# Retinal free amino acids in streptozotocin-diabetic versus control C57BL/6 mice

Streptozotocin is toxic to pancreatic beta cells. Injecting it into mice causes insulin-deficient diabetes and is a common model for studying diabetic retinopathy. Retinas were collected 12 weeks after streptozotocin or vehicle injection, and free amino acids were measured by gas chromatography–mass spectrometry.

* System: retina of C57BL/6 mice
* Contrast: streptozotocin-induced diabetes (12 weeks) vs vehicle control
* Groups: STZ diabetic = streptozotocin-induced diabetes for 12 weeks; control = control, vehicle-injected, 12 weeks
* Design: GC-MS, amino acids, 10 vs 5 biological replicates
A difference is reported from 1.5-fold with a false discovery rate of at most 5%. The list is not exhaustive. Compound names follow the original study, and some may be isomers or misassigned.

Of 17 compounds tested, none was higher and 8 lower in “STZ diabetic” than in “control”.

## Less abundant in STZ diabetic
Name,Fold,Consistent replicates
Tryptophan,4.9x,10/10
Methionine,3.7x,7/7
Tyrosine,2.5x,10/10
Aspartic acid,2.4x,10/10
Phenylalanine,2x,10/10
Glutamic acid,1.7x,10/10
Lysine,1.5x,10/10
Glycine,1.5x,9/10

The steepest falls are in tryptophan and methionine, followed by tyrosine, aspartate and phenylalanine; tryptophan, methionine, tyrosine and phenylalanine are essential or derived from essential amino acids. Glutamate and glycine also decrease, but more modestly. Values are shares of the measured amino acids rather than amounts, so a rise or fall in one shifts the shares of the others.